PACSIN2 – Uncharacterized protein in Cavia porcellus

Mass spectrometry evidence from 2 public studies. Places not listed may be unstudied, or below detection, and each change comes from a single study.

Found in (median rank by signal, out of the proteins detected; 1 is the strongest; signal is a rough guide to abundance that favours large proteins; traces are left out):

choroid; rank 560 of 6700 (1 study)
retina; rank 640 of 6600 (1 study)
sclera; rank 910 of 6100 (1 study)

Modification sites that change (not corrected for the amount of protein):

S389 phosphorylation (XP_023421136.1): aortic constriction plus isoproterenol heart failure vs sham control — left ventricle free wall of guinea pig hearts — 1.5x higher (n=4)